## Effect of removing the ADNP N-terminus on its protein partners in mouse embryonic stem cells

ADNP recruits the chromatin remodeler CHD4 and the HP1 proteins to form the ChAHP complex. Tagged ADNP lacking its first eight residues (a 9-1108 truncation) was introduced into mouse embryonic stem cells. It was immunoprecipitated and compared with tagged full-length ADNP pulled down the same way.

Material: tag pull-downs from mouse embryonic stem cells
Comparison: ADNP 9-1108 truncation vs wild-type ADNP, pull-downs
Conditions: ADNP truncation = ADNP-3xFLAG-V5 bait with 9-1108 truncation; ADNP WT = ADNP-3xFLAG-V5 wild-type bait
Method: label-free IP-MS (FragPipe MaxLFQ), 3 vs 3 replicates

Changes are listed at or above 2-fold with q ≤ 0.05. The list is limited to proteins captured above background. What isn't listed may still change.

Of 316 proteins compared, none was higher and 1 lower in “ADNP truncation” than in “ADNP WT”.

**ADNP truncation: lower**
Chd4 (Chromodomain-helicase-DNA-binding protein 4) [Q6PDQ2]: 40×, 3/3 agree.

CHD4 falls sharply (about 40-fold) with the truncated bait. This indicates that the extreme N-terminus of ADNP is needed to recruit the remodeler. HP1 binding is not significantly reduced, which gives a form of ChAHP lacking CHD4.